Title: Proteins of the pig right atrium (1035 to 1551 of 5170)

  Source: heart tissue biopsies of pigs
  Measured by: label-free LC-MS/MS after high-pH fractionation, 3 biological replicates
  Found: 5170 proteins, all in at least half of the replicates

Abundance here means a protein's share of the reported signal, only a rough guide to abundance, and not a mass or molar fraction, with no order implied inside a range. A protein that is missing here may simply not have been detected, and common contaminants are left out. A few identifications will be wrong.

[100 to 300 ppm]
  AARS
  ACAD10 (Uncharacterized protein)
  AFM (afamin)
  AP2A1 (adaptor-related protein complex 2, alpha 1 subunit)
  APEX1 (APEX nuclease (multifunctional DNA repair enzyme) 1)
  C1orf123 (chromosome 1 open reading frame 123)
  CAMK2G (Sus scrofa calcium/calmodulin-dependent protein kinase II gamma (CAMK2G), mRNA.)
  CAND2 (Uncharacterized protein)
  COPS3 (COP9 signalosome subunit 3)
  CUTA (cutA divalent cation tolerance homolog (E. coli))
  DNAJB4 (DnaJ (Hsp40) homolog, subfamily B, member 4)
  DUSP3 (dual specificity phosphatase 3)
  DYNC1LI2 (dynein, cytoplasmic 1, light intermediate chain 2)
  ENSSSCG00000005302 (stomatin (EPB72)-like 2)
  ENSSSCG00000009441 (SGT1, suppressor of G2 allele of SKP1 (S. cerevisiae))
  ENSSSCG00000015826 (proline synthetase co-transcribed homolog (bacterial))
  ENSSSCG00000022132 (SUB1 homolog (S. cerevisiae))
  ENSSSCG00000023044 (Uncharacterized protein)
  ENSSSCG00000025196
  ENSSSCG00000026418
  ENSSSCG00000027282 (Uncharacterized protein)
  ENSSSCG00000028430 (Uncharacterized protein)
  ENSSSCG00000029041 (Uncharacterized protein)
  ERP44 (endoplasmic reticulum protein 44)
  FABP7 (fatty acid binding protein 7, brain)
  FKBP11 (FK506 binding protein 11, 19 kDa)
  FLNB (filamin B, beta)
  FXR1 (fragile X mental retardation, autosomal homolog 1)
  GALM (Sus scrofa galactose mutarotase (aldose 1-epimerase) (GALM), mRNA.)
  GFM1 (G elongation factor, mitochondrial 1)
  GJA1 (gap junction protein, alpha 1, 43kDa)
  GSPT1 (G1 to S phase transition 1)
  IAH1 (isoamyl acetate-hydrolyzing esterase 1 homolog (S. cerevisiae))
  LARS
  LIMS1
  LTF (lactotransferrin)
  MFN2 (mitofusin 2)
  MGLL (Sus scrofa monoglyceride lipase (MGLL), mRNA.)
  MMAA (methylmalonic aciduria (cobalamin deficiency) cblA type)
  MYL9 (Sus scrofa myosin, light chain 9, regulatory (MYL9), mRNA.)
  NAPA (N-ethylmaleimide-sensitive factor attachment protein, alpha)
  PAFAH1B2 (platelet-activating factor acetylhydrolase 1b, catalytic subunit 2 (30kDa))
  PCNA (proliferating cell nuclear antigen)
  PDXK (pyridoxal (pyridoxine, vitamin B6) kinase)
  PEA15 (phosphoprotein enriched in astrocytes 15)
  PFDN2 (prefoldin subunit 2)
  PITRM1 (pitrilysin metallopeptidase 1)
  PLIN1
  POLR2A (polymerase (RNA) II (DNA directed) polypeptide A, 220kDa)
  PPP2CB (Serine/threonine-protein phosphatase)
  PPP5C (protein phosphatase 5, catalytic subunit)
  PRDX4 (peroxiredoxin 4)
  PSMB6 (Sus scrofa proteasome (prosome, macropain) subunit, beta type, 6 (PSMB6), mRNA.)
  PSMD12 (proteasome (prosome, macropain) 26S subunit, non-ATPase, 12)
  RANBP2 (RAN binding protein 2)
  S100A8 (protein S100-A8)
  SBDS (Shwachman-Bodian-Diamond syndrome)
  SCCPDH (Sus scrofa saccharopine dehydrogenase (putative) (SCCPDH), mRNA.)
  SIRT5 (sirtuin 5)
  SMC1A
  SRI (sorcin)
  SUOX (Sus scrofa sulfite oxidase (SUOX), nuclear gene encoding mitochondrial protein, mRNA.)
  TXNL1 (thioredoxin-like 1)
  USP14
  VTN (Sus scrofa vitronectin (VTN), mRNA.)
  ZO1 (Uncharacterized protein)

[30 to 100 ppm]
  AAK1 (AP2 associated kinase 1)
  ABCB8 (ATP-binding cassette, sub-family B (MDR/TAP), member 8)
  ABCE1 (ATP-binding cassette, sub-family E (OABP), member 1)
  ACAD9 (acyl-CoA dehydrogenase family, member 9)
  ACLY (ATP citrate lyase)
  ADI1 (acireductone dioxygenase 1)
  ADPRHL2 (ADP-ribosylhydrolase like 2)
  ADSSL1 (adenylosuccinate synthase like 1)
  AFDN (myeloid/lymphoid or mixed-lineage leukemia (trithorax homolog, Drosophila))
  AHSA1 (Uncharacterized protein)
  AKR7A2
  ALCAM (activated leukocyte cell adhesion molecule)
  ALDH18A1 (aldehyde dehydrogenase 18 family, member A1)
  ALDH1L2 (aldehyde dehydrogenase 1 family, member L2)
  ALDH2 (Sus scrofa aldehyde dehydrogenase 2 family (mitochondrial) (ALDH2), nuclear gene encoding mitochondrial protein, mRNA.)
  AMACR (alpha-methylacyl-CoA racemase)
  AMBP (Sus scrofa alpha-1-microglobulin/bikunin precursor (AMBP), mRNA.)
  ANKRD40 (ankyrin repeat domain 40)
  ANKS1A (ankyrin repeat and sterile alpha motif domain containing 1A)
  ANP32B (acidic (leucine-rich) nuclear phosphoprotein 32 family, member B)
  ANPEP (Sus scrofa alanyl (membrane) aminopeptidase (ANPEP), mRNA.)
  AP2M1 (adaptor-related protein complex 2, mu 1 subunit)
  APEH (Sus scrofa N-acylaminoacyl-peptide hydrolase (APEH), mRNA.)
  API5 (apoptosis inhibitor 5)
  APOB (Uncharacterized protein)
  ARF1 (Sus scrofa ADP-ribosylation factor 1 (ARF1), mRNA.)
  ARL6IP5 (Sus scrofa ADP-ribosylation-like factor 6 interacting protein 5 (ARL6IP5), mRNA.)
  ARPC1A (actin related protein 2/3 complex, subunit 1A, 41kDa)
  ARPC4 (actin related protein 2/3 complex, subunit 4, 20kDa)
  ARPC5 (Sus scrofa actin related protein 2/3 complex, subunit 5, 16kDa (ARPC5), mRNA.)
  ASRGL1 (asparaginase like 1)
  ATIC (Sus scrofa 5-aminoimidazole-4-carboxamide ribonucleotide formyltransferase/IMP cyclohydrolase (ATIC), mRNA.)
  ATP2B4 (Uncharacterized protein)
  ATP6V1B2 (Uncharacterized protein)
  BAG2 (Uncharacterized protein)
  BCKDK (branched chain ketoacid dehydrogenase kinase)
  BCLAF1 (BCL2-associated transcription factor 1)
  BSG (basigin (Ok blood group))
  BTF3 (basic transcription factor 3)
  BUB3 (BUB3 mitotic checkpoint protein)
  BZW2 (basic leucine zipper and W2 domains 2)
  C2H11orf58 (chromosome 11 open reading frame 58)
  C4BPA (complement component 4 binding protein, alpha)
  CA3 (Carbonic anhydrase 3)
  CA4 (carbonic anhydrase IV)
  CAB39 (Uncharacterized protein)
  CAMK1 (calcium/calmodulin-dependent protein kinase I)
  CAPG (capping protein (actin filament), gelsolin-like)
  CAPRIN1 (cell cycle associated protein 1)
  CBR4 (carbonyl reductase 4)
  CCAR2 (cell cycle and apoptosis regulator 2)
  CD47 (CD47 molecule)
  CDK3
  CEND1 (Cell cycle exit and neuronal differentiation protein 1)
  CFI (complement factor I)
  CHD4 (Chromodomain-helicase-DNA-binding protein 4)
  CIRBP (cold inducible RNA binding protein)
  CKAP5 (cytoskeleton associated protein 5)
  CLPX (caseinolytic mitochondrial matrix peptidase chaperone subunit)
  CLTB (clathrin, light chain B)
  CLUH (clustered mitochondria (cluA/CLU1) homolog)
  CLYBL (citrate lyase beta like)
  CNN1 (Sus scrofa calponin 1, basic, smooth muscle (CNN1), mRNA.)
  CNN3 (Uncharacterized protein)
  CNP (2,3-cyclic nucleotide 3 phosphodiesterase)
  COA3 (cytochrome c oxidase assembly factor 3)
  COASY (Sus scrofa CoA synthase (COASY), nuclear gene encoding mitochondrial protein, mRNA.)
  COL6A5 (collagen, type VI, alpha 5)
  COPG1 (coatomer protein complex, subunit gamma 1)
  COPS7A
  COX7A2L (cytochrome c oxidase subunit VIIa polypeptide 2 like)
  CPB2 (carboxypeptidase B2 (plasma))
  CRYBG3 (Uncharacterized protein)
  CRYZ (Sus scrofa crystallin, zeta (quinone reductase) (LOC733653), mRNA.)
  CSDE1 (cold shock domain containing E1, RNA-binding)
  CSPG4 (Uncharacterized protein)
  CTSA (cathepsin A)
  CTSC (cathepsin C)
  DAP3 (Uncharacterized protein)
  DCPS (m7GpppX diphosphatase)
  DCTN3 (Dynactin subunit 3)
  DDAH1 (dimethylarginine dimethylaminohydrolase 1)
  DDO (D-aspartate oxidase)
  DDT (D-dopachrome tautomerase)
  DDX6 (DEAD (Asp-Glu-Ala-Asp) box helicase 6)
  DEK (DEK proto-oncogene)
  DHRS7 (dehydrogenase/reductase (SDR family) member 7)
  DHX15 (DEAH (Asp-Glu-Ala-His) box helicase 15)
  DIABLO (Sus scrofa diablo, IAP-binding mitochondrial protein (DIABLO), nuclear gene encoding mitochondrial protein, mRNA.)
  DKK3 (Sus scrofa dickkopf homolog 3 (Xenopus laevis) (DKK3), mRNA.)
  DLG1 (Uncharacterized protein)
  DNAJA3 (DnaJ (Hsp40) homolog, subfamily A, member 3)
  DNAJC11 (DnaJ (Hsp40) homolog, subfamily C, member 11)
  DNAJC19 (DnaJ (Hsp40) homolog, subfamily C, member 19)
  DPY30 (dpy-30 homolog (C. elegans))
  DSG2 (desmoglein 2)
  DST (dystonin)
  DYNC1LI1 (dynein, cytoplasmic 1, light intermediate chain 1)
  DYNLRB1 (dynein, light chain, roadblock-type 1)
  DYSF
  ECHDC1 (Uncharacterized protein)
  EFEMP1 (Sus scrofa EGF containing fibulin-like extracellular matrix protein 1 (EFEMP1), mRNA.)
  EFHD1 (EF-hand domain family, member D1)
  EFTUD2 (elongation factor Tu GTP binding domain containing 2)
  EIF2S2 (Uncharacterized protein)
  EIF3D (eukaryotic translation initiation factor 3, subunit D)
  EIF3G (eukaryotic translation initiation factor 3, subunit G)
  EIF3H (eukaryotic translation initiation factor 3, subunit H)
  EIF3I (eukaryotic translation initiation factor 3, subunit I)
  EIF3J (eukaryotic translation initiation factor 3, subunit J)
  EIF3L (eukaryotic translation initiation factor 3, subunit L)
  EIF4A1 (Sus scrofa eukaryotic translation initiation factor 4A1 (EIF4A1), mRNA.)
  EIF4G2 (eukaryotic translation initiation factor 4 gamma, 2)
  EIF5B (eukaryotic translation initiation factor 5B)
  ELAVL1 (Sus scrofa ELAV (embryonic lethal, abnormal vision, Drosophila)-like 1 (Hu antigen R) (ELAVL1), mRNA.)
  EML4 (echinoderm microtubule associated protein like 4)
  ENSSSCG00000000266 (prefoldin subunit 5)
  ENSSSCG00000002547 (Uncharacterized protein)
  ENSSSCG00000002721 (Uncharacterized protein)
  ENSSSCG00000002956 (proteasome (prosome, macropain) 26S subunit, non-ATPase, 8)
  ENSSSCG00000003793 (leucine rich repeat containing 7)
  ENSSSCG00000004124 (dystrotelin)
  ENSSSCG00000004872 (Uncharacterized protein)
  ENSSSCG00000005042 (Uncharacterized protein)
  ENSSSCG00000007307 (Sus scrofa nitrogen fixation 1-like protein (LOC100156145), mRNA.)
  ENSSSCG00000007743 (coiled-coil-helix-coiled-coil-helix domain containing 2)
  ENSSSCG00000007947 (Uncharacterized protein)
  ENSSSCG00000008046 (phosphoglycolate phosphatase)
  ENSSSCG00000008291 (bolA family member 3)
  ENSSSCG00000008982 (FAM47E-STBD1 readthrough)
  ENSSSCG00000011077 (methionine sulfoxide reductase B2)
  ENSSSCG00000011637 (Uncharacterized protein)
  ENSSSCG00000011661 (mitochondrial ribosomal protein S22)
  ENSSSCG00000011830 (Uncharacterized protein)
  ENSSSCG00000011952 (ribosomal protein L24)
  ENSSSCG00000012925 (Uncharacterized protein)
  ENSSSCG00000013082
  ENSSSCG00000013994 (obscurin, cytoskeletal calmodulin and titin-interacting RhoGEF)
  ENSSSCG00000014031 (heterogeneous nuclear ribonucleoprotein A/B)
  ENSSSCG00000014322 (heterogeneous nuclear ribonucleoprotein A0)
  ENSSSCG00000014850 (signal peptidase complex subunit 2 homolog (S. cerevisiae))
  ENSSSCG00000014883 (adipogenesis associated, Mth938 domain containing)
  ENSSSCG00000015632 (cordon-bleu WH2 repeat protein)
  ENSSSCG00000015811 (pleckstrin homology domain containing, family A (phosphoinositide binding specific) member 2)
  ENSSSCG00000016002 (coiled-coil domain containing 141)
  ENSSSCG00000016226 (Uncharacterized protein)
  ENSSSCG00000016323 (COP9 signalosome subunit 8)
  ENSSSCG00000016509 (Uncharacterized protein)
  ENSSSCG00000016748 (calcium/calmodulin-dependent protein kinase II beta)
  ENSSSCG00000016864 (chromosome 5 open reading frame 51)
  ENSSSCG00000017239 (ribosomal protein L38)
  ENSSSCG00000020788
  ENSSSCG00000021154 (Uncharacterized protein)
  ENSSSCG00000021493 (Serine hydroxymethyltransferase)
  ENSSSCG00000021677 (Uncharacterized protein)
  ENSSSCG00000021961 (translocase of outer mitochondrial membrane 70 homolog A (S. cerevisiae))
  ENSSSCG00000022176 (Uncharacterized protein)
  ENSSSCG00000022365 (pyrophosphatase (inorganic) 2)
  ENSSSCG00000022599 (Uncharacterized protein)
  ENSSSCG00000022789 (Uncharacterized protein)
  ENSSSCG00000022795 (Uncharacterized protein)
  ENSSSCG00000022836 (Uncharacterized protein)
  ENSSSCG00000023157 (hydroxyacylglutathione hydrolase)
  ENSSSCG00000023194 (Uncharacterized protein)
  ENSSSCG00000023257 (PDGFA associated protein 1)
  ENSSSCG00000023561 (abhydrolase domain containing 10)
  ENSSSCG00000023610 (myristoylated alanine-rich protein kinase C substrate)
  ENSSSCG00000023792 (small nuclear ribonucleoprotein 70kDa (U1))
  ENSSSCG00000024026 (small ubiquitin-like modifier 3)
  ENSSSCG00000024247 (SH3 domain binding kinase family, member 2)
  ENSSSCG00000025107 (coiled-coil domain containing 58)
  ENSSSCG00000025630 (Uncharacterized protein)
  ENSSSCG00000025668 (Uncharacterized protein)
  ENSSSCG00000025782 (Uncharacterized protein)
  ENSSSCG00000026100 (Acylphosphatase)
  ENSSSCG00000026140 (S100 calcium binding protein B)
  ENSSSCG00000026507 (Uncharacterized protein)
  ENSSSCG00000026847 (abhydrolase domain containing 14B)
  ENSSSCG00000027020 (Uncharacterized protein)
  ENSSSCG00000027377 (Uncharacterized protein)
  ENSSSCG00000027402 (Uncharacterized protein)
  ENSSSCG00000027519 (myomesin 3)
  ENSSSCG00000027544 (Uncharacterized protein)
  ENSSSCG00000028133 (poly-U binding splicing factor 60KDa)
  ENSSSCG00000028494 (protein kinase, cAMP-dependent, catalytic, beta)
  ENSSSCG00000028655 (RAB18, member RAS oncogene family)
  ENSSSCG00000028656
  ENSSSCG00000028728 (ribophorin II)
  ENSSSCG00000028809 (Uncharacterized protein)
  ENSSSCG00000028968 (ras-related C3 botulinum toxin substrate 1 (rho family, small GTP binding protein Rac1))
  ENSSSCG00000029058 (Sus scrofa chromosome 10 open reading frame 116 ortholog (C14H10orf116), mRNA.)
  ENSSSCG00000029126 (Uncharacterized protein)
  ENSSSCG00000029684 (Uncharacterized protein)
  ENSSSCG00000029691 (coronin, actin binding protein, 1A)
  ENSSSCG00000029762
  ENSSSCG00000030012 (olfactomedin-like 1)
  ENSSSCG00000030092 (Uncharacterized protein)
  ENSSSCG00000030422 (prefoldin subunit 1)
  ENSSSCG00000030543 (coactosin-like F-actin binding protein 1)
  ENSSSCG00000030658 (serpin peptidase inhibitor, clade F (alpha-2 antiplasmin, pigment epithelium derived factor), member 2)
  ENSSSCG00000030669 (Uncharacterized protein)
  EPB41L1 (erythrocyte membrane protein band 4.1-like 1)
  ERC1 (Uncharacterized protein)
  ERLIN2 (ER lipid raft associated 2)
  ESYT2 (extended synaptotagmin-like protein 2)
  ETHE1
  FAH (fumarylacetoacetate hydrolase (fumarylacetoacetase))
  FAM213A (family with sequence similarity 213, member A)
  FCN2 (Sus scrofa ficolin (collagen/fibrinogen domain containing lectin) 2 (hucolin) (FCN2), mRNA.)
  FHOD3 (formin homology 2 domain containing 3)
  FILIP1 (filamin A interacting protein 1)
  FMOD (Fibromodulin)
  FUS
  FXR2 (fragile X mental retardation, autosomal homolog 2)
  FYCO1 (Sus scrofa FYVE and coiled-coil domain containing 1 (FYCO1), mRNA.)
  G3BP1 (GTPase activating protein (SH3 domain) binding protein 1)
  G6PD (glucose-6-phosphate dehydrogenase)
  GCN1 (GCN1 general control of amino-acid synthesis 1-like 1 (yeast))
  GLG1 (golgi glycoprotein 1)
  GLRX (Sus scrofa glutaredoxin (thioltransferase) (GLRX), mRNA.)
  GNAS (Sus scrofa GNAS complex locus (GNAS), transcript variant 4, mRNA.)
  GNPDA1 (glucosamine-6-phosphate deaminase 1)
  GOLGA4 (golgin A4)
  GOLGB1 (golgin B1)
  GPD1 (glycerol-3-phosphate dehydrogenase 1 (soluble))
  GSK3B (Sus scrofa glycogen synthase kinase 3 beta (GSK3B), mRNA.)
  GTF2I (general transcription factor IIi)
  HARS (histidyl-tRNA synthetase)
  HBS1L (HBS1-like translational GTPase)
  HCFC1 (host cell factor C1)
  HDHD2 (Uncharacterized protein)
  HDHD5 (Uncharacterized protein)
  HK2 (Sus scrofa hexokinase 2 (HK2), mRNA.)
  HNMT (histamine N-methyltransferase)
  HNRNPUL1 (heterogeneous nuclear ribonucleoprotein U-like 1)
  HNRNPUL2
  HOMER1 (homer homolog 1 (Drosophila))
  HSD17B12 (hydroxysteroid (17-beta) dehydrogenase 12)
  HSD17B8 (Sus scrofa hydroxysteroid (17-beta) dehydrogenase 8 (HSD17B8), mRNA.)
  HSPA12B (Uncharacterized protein)
  HYI (hydroxypyruvate isomerase (putative))
  IDE (insulin-degrading enzyme)
  IGBP1 (immunoglobulin (CD79A) binding protein 1)
  ILF2 (interleukin enhancer binding factor 2)
  INPPL1 (inositol polyphosphate phosphatase-like 1)
  ITGA5 (Uncharacterized protein)
  KCTD12 (potassium channel tetramerization domain containing 12)
  KLKB1 (Sus scrofa kallikrein B, plasma (Fletcher factor) 1 (KLKB1), mRNA.)
  KRAS (Kirsten rat sarcoma viral oncogene homolog)
  LAMTOR1 (late endosomal/lysosomal adaptor, MAPK and MTOR activator 1)
  LANCL1 (Uncharacterized protein)
  LIN7C (lin-7 homolog C (C. elegans))
  LMAN2 (lectin, mannose-binding 2)
  LMW-PTP (Uncharacterized protein)
  LRG1 (leucine-rich alpha-2-glycoprotein 1)
  LXN (latexin)
  MAOA (monoamine oxidase A)
  MAP7D1 (Uncharacterized protein)
  MAPK14 (mitogen-activated protein kinase 14)
  MAPRE1 (Sus scrofa microtubule-associated protein, RP/EB family, member 1 (MAPRE1), mRNA.)
  MAPRE2 (microtubule-associated protein, RP/EB family, member 2)
  MAT2A (Sus scrofa methionine adenosyltransferase II, alpha (MAT2A), mRNA.)
  MBF1 (Multiprotein bridging factor 1)
  MCAM (melanoma cell adhesion molecule)
  MIA3 (melanoma inhibitory activity family, member 3)
  MPI (mannose phosphate isomerase)
  MPP6 (membrane protein, palmitoylated 6 (MAGUK p55 subfamily member 6))
  MPP7 (membrane protein, palmitoylated 7 (MAGUK p55 subfamily member 7))
  MRI1 (methylthioribose-1-phosphate isomerase 1)
  MRPS26 (mitochondrial ribosomal protein S26)
  MRPS31 (mitochondrial ribosomal protein S31)
  MSRB3 (methionine sulfoxide reductase B3)
  MTDH (metadherin)
  MTHFD1 (methylenetetrahydrofolate dehydrogenase (NADP+ dependent) 1, methenyltetrahydrofolate cyclohydrolase, formyltetrahydrofolate synthetase)
  MTRF1L (mitochondrial translational release factor 1-like)
  MTX1 (Sus scrofa metaxin 1 (MTX1), nuclear gene encoding mitochondrial protein, mRNA.)
  MX1 (Sus scrofa myxovirus (influenza virus) resistance 1, interferon-inducible protein p78 (mouse) (MX1), mRNA.)
  MX2 (interferon-induced GTP-binding protein Mx2)
  MYBBP1A (MYB binding protein (P160) 1a)
  MYH11 (myosin, heavy chain 11, smooth muscle)
  MYH14
  MYL1 (myosin light chain 1/3, skeletal muscle isoform)
  MYL12A (myosin, light chain 12B, regulatory)
  MYL5 (myosin, light chain 5, regulatory)
  MYOT (myotilin)
  NAA15 (N(alpha)-acetyltransferase 15, NatA auxiliary subunit)
  NAGK (N-acetylglucosamine kinase)
  NAP1L1 (nucleosome assembly protein 1-like 1)
  NARS (asparaginyl-tRNA synthetase)
  NASP (nuclear autoantigenic sperm protein (histone-binding))
  NDRG4 (NDRG family member 4)
  NDUFAF4 (NADH dehydrogenase (ubiquinone) complex I, assembly factor 4)
  neurolysin (Uncharacterized protein)
  NME1 (Sus scrofa non-metastatic cells 1, protein (NM23A) expressed in (NME1), mRNA.)
  NQO2 (NAD(P)H dehydrogenase, quinone 2)
  NRDC (nardilysin (N-arginine dibasic convertase))
  NUCB2 (nucleobindin 2)
  OAS1 (2-5-oligoadenylate synthetase 1, 40/46kDa)
  OBSL1
  OGT (Sus scrofa O-linked N-acetylglucosamine (GlcNAc) transferase (UDP-N-acetylglucosamine:polypeptide-N-acetylglucosaminyl transferase) (OGT), mRNA.)
  OPTN (Sus scrofa optineurin (OPTN), mRNA.)
  OSBP (oxysterol binding protein)
  OTUB1 (Sus scrofa OTU domain, ubiquitin aldehyde binding 1 (OTUB1), mRNA.)
  OXSR1
  PACSIN2 (protein kinase C and casein kinase substrate in neurons 2)
  PANK4 (pantothenate kinase 4)
  PARVA (parvin, alpha)
  PBLD (phenazine biosynthesis-like protein domain containing)
  PCSK1N (proprotein convertase subtilisin/kexin type 1 inhibitor)
  PEPD
  PFDN6 (Sus scrofa prefoldin subunit 6 (PFDN6), transcript variant 2, mRNA.)
  PFKP (phosphofructokinase, platelet)
  PGF-Rb (platelet-derived growth factor receptor, beta polypeptide)
  PGLS (6-phosphogluconolactonase)
  PGM2 (Uncharacterized protein)
  PIN1 (Sus scrofa peptidylprolyl cis/trans isomerase, NIMA-interacting 1 (PIN1), mRNA.)
  PITHD1 (PITH (C-terminal proteasome-interacting domain of thioredoxin-like) domain containing 1)
  PITPNA (Uncharacterized protein)
  PLAA (phospholipase A2-activating protein)
  PLIN3 (perilipin 3)
  PLN (Sus scrofa phospholamban (PLN), mRNA.)
  PMP2 (Sus scrofa peripheral myelin protein 2 (PMP2), mRNA.)
  POLDIP2 (polymerase (DNA-directed), delta interacting protein 2)
  PPM1E (protein phosphatase, Mg2+/Mn2+ dependent, 1E)
  PPM1F (protein phosphatase, Mg2+/Mn2+ dependent, 1F)
  PPP1CB (Sus scrofa protein phosphatase 1, catalytic subunit, beta isozyme (PPP1CB), mRNA.)
  PPP1R12B (protein phosphatase 1, regulatory subunit 12B)
  PPP2R5C (protein phosphatase 2, regulatory subunit B, gamma)
  PRKAA2 (5-AMP-activated protein kinase catalytic subunit alpha-2)
  PRKCSH (protein kinase C substrate 80K-H)
  PRMT5 (Sus scrofa protein arginine methyltransferase 5 (PRMT5), mRNA.)
  PRPF19 (Sus scrofa PRP19/PSO4 pre-mRNA processing factor 19 homolog (S. cerevisiae) (PRPF19), mRNA.)
  PRPS1
  PRRC2C (proline-rich coiled-coil 2C)
  PRUNE1 (prune exopolyphosphatase)
  PSMA8 (proteasome (prosome, macropain) subunit, alpha type, 8)
  PSMB7 (Proteasome subunit beta type-7)
  PSMD1 (Uncharacterized protein)
  PSMD13 (proteasome (prosome, macropain) 26S subunit, non-ATPase, 13)
  PSMD14 (proteasome (prosome, macropain) 26S subunit, non-ATPase, 14)
  PSMD6 (Uncharacterized protein)
  PTGIS (prostaglandin I2 (prostacyclin) synthase)
  RAB14 (RAB14, member RAS oncogene family)
  RAB2A (Uncharacterized protein)
  RAB2B (RAB2B, member RAS oncogene family)
  RAB7A (RAB7A, member RAS oncogene family)
  RALA (v-ral simian leukemia viral oncogene homolog A (ras related))
  RALY (RALY heterogeneous nuclear ribonucleoprotein)
  RARS (Sus scrofa arginyl-tRNA synthetase (RARS), mRNA.)
  RBBP7 (retinoblastoma binding protein 7)
  RBM14 (RNA binding motif protein 14)
  RBP4 (Sus scrofa retinol binding protein 4, plasma (RBP4), mRNA.)
  RCN1 (reticulocalbin 1, EF-hand calcium binding domain)
  RCN2 (reticulocalbin 2, EF-hand calcium binding domain)
  RCN3 (reticulocalbin 3, EF-hand calcium binding domain)
  RDH14 (retinol dehydrogenase 14 (all-trans/9-cis/11-cis))
  RHEB (Ras homolog enriched in brain)
  RHOA (ras homolog family member A)
  RI
  RNF114 (RING finger protein 114)
  ROCK1 (Rho-associated, coiled-coil containing protein kinase 1)
  RPIA (ribose 5-phosphate isomerase A)
  RPL23 (Sus scrofa ribosomal protein L23 (RPL23), mRNA.)
  RPL29 (Large ribosomal subunit protein eL29)
  RPL36 (ribosomal protein L36)
  RPL36A (Large ribosomal subunit protein eL42)
  RPS24 (40S ribosomal protein S24)
  RPS26 (40S ribosomal protein S26)
  RRAS (related RAS viral (r-ras) oncogene homolog)
  RTCA (RNA 3-terminal phosphate cyclase)
  S100A11 (Protein S100-A11)
  S100A12 (Sus scrofa S100 calcium binding protein A12 (S100A12), mRNA.)
  SARNP (SAP domain containing ribonucleoprotein)
  SDHD (Sus scrofa succinate dehydrogenase complex, subunit D, integral membrane protein (SDHD), nuclear gene encoding mitochondrial protein, mRNA.)
  SEC22B (Uncharacterized protein)
  SERPINB9 (serpin peptidase inhibitor, clade B (ovalbumin), member 9)
  SF1 (splicing factor 1)
  SF3A1 (Splicing factor 3A subunit 1)
  SF3B1 (splicing factor 3b, subunit 1, 155kDa)
  SF3B2 (splicing factor 3b, subunit 2, 145kDa)
  SGCA (sarcoglycan, alpha (50kDa dystrophin-associated glycoprotein))
  SGCD (sarcoglycan, delta (35kDa dystrophin-associated glycoprotein))
  SGTA (small glutamine-rich tetratricopeptide repeat (TPR)-containing, alpha)
  SLC25A24 (Sus scrofa calcium-binding mitochondrial carrier protein SCaMC-1-like (SCAMC-1), nuclear gene encoding mitochondrial protein, mRNA.)
  SLC25A5 (ADP/ATP translocase 3)
  SLC9A3R2 (solute carrier family 9, subfamily A (NHE3, cation proton antiporter 3), member 3 regulator 2)
  SLIRP (SRA stem-loop interacting RNA binding protein)
  SLK (STE20-like kinase)
  SMARCC2 (Uncharacterized protein)
  SMC3 (structural maintenance of chromosomes 3)
  SNCG (Uncharacterized protein)
  SNTB2 (syntrophin, beta 2 (dystrophin-associated protein A1, 59kDa, basic component 2))
  SNX1 (Uncharacterized protein)
  SNX12 (sorting nexin 12)
  SNX2 (sorting nexin 2)
  SNX3 (sorting nexin 3)
  SNX9 (sorting nexin 9)
  SORBS2 (Sorbin and SH3 domain-containing protein 2 Sorbin)
  SQRDL (Sus scrofa sulfide quinone reductase-like (yeast) (SQRDL), nuclear gene encoding mitochondrial protein, mRNA.)
  SRRM2 (serine/arginine repetitive matrix 2)
  SRRT (serrate, RNA effector molecule)
  SRSF2 (serine/arginine-rich splicing factor 2)
  SRSF4 (Sus scrofa serine/arginine-rich splicing factor 4 (SRSF4), mRNA.)
  SRSF7 (serine/arginine-rich splicing factor 7)
  Ssc.3881 (Uncharacterized protein)
  STK38L (Uncharacterized protein)
  STMN1 (Stathmin)
  STRAP (serine/threonine kinase receptor associated protein)
  STRN (striatin, calmodulin binding protein)
  SUMO2 (Small ubiquitin-related modifier 2)
  SUPT5H (suppressor of Ty 5 homolog (S. cerevisiae))
  SVIL (supervillin)
  SWAP70 (SWAP switching B-cell complex 70kDa subunit)
  SYNE2 (spectrin repeat containing, nuclear envelope 2)
  SYNPO2 (synaptopodin 2)
  SYNPO2L (synaptopodin 2-like)
  TACC2 (transforming, acidic coiled-coil containing protein 2)
  TACO1 (translational activator of mitochondrially encoded cytochrome c oxidase I)
  THBS1 (Sus scrofa thrombospondin 1 (THBS1), mRNA.)
  THOP1 (thimet oligopeptidase 1)
  TIMM50 (translocase of inner mitochondrial membrane 50 homolog (S. cerevisiae))
  TIMM8B (translocase of inner mitochondrial membrane 8 homolog B (yeast))
  TIPRL (TOR signaling pathway regulator)
  TLN2 (Uncharacterized protein)
  TMEM43
  TMOD3 (Sus scrofa tropomodulin 3 (ubiquitous) (TMOD3), mRNA.)
  TOP3B (topoisomerase (DNA) III beta)
  TRMT2A (tRNA methyltransferase 2 homolog A (S. cerevisiae))
  TSFM (Ts translation elongation factor, mitochondrial)
  TTLL12 (Uncharacterized protein)
  TXN2 (thioredoxin 2)
  UBA3 (ubiquitin-like modifier activating enzyme 3)
  UBCH5B (Sus scrofa ubiquitin-conjugating enzyme E2D 2 (UBE2D2), mRNA.)
  UBQLN1 (ubiquilin 1)
  UCHL3 (ubiquitin carboxyl-terminal esterase L3 (ubiquitin thiolesterase))
  UFL1 (Sus scrofa E3 UFM1-protein ligase 1 (LOC100153617), mRNA.)
  UGDH (UDP-glucose 6-dehydrogenase)
  UGGT1 (Uncharacterized protein)
  USP7 (ubiquitin specific peptidase 7 (herpes virus-associated))
  VBP1 (von Hippel-Lindau binding protein 1)
  VLDLR (Sus scrofa very low density lipoprotein receptor (VLDLR), mRNA.)
  VPS26A (vacuolar protein sorting 26 homolog A (S. pombe))
  VPS35 (vacuolar protein sorting 35 homolog (S. cerevisiae))
  VPS36 (vacuolar protein sorting 36 homolog (S. cerevisiae))
  VWA8 (Uncharacterized protein)
  WARS (Uncharacterized protein)
  WDR77 (WD repeat domain 77)
  WDR82 (WD repeat domain 82)
  XPNPEP1 (X-prolyl aminopeptidase (aminopeptidase P) 1, soluble)
  XPO1 (exportin 1)
  YARS (tyrosyl-tRNA synthetase)